# PHIKZ216 (Q8SCU6) in Pseudomonas phage phiKZ

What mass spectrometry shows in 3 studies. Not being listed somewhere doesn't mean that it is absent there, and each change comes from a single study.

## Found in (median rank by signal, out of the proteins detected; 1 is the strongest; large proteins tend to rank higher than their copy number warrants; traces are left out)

cultured cells (Pseudomonas aeruginosa with Pseudomonas phage phiKZ)  rank 320 of 3000 (2 studies, 180 to 460)

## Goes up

Pseudomonas aeruginosa cells grown in culture | phiKZ infection (5 min) vs uninfected, without Juk | 10-fold (n=3)

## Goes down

Pseudomonas aeruginosa cells grown in culture | Juk-expressing vs Juk-lacking cells, both infected with phiKZ for 5 min | 3.5-fold (n=3)

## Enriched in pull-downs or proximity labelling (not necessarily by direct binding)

anti-FLAG pull-downs from Pseudomonas aeruginosa PAO1 cells infected with phage phiKZ for 15 min | virion-packaged gp93-FLAG pull-down vs mNeonGreen-FLAG pull-down | quantified only in gp93 virion (n=3)
anti-FLAG pull-downs from Pseudomonas aeruginosa PAO1 cells infected with phage phiKZ for 15 min | virion-packaged gp95-FLAG pull-down vs mNeonGreen-FLAG pull-down | quantified only in gp95 virion (n=3)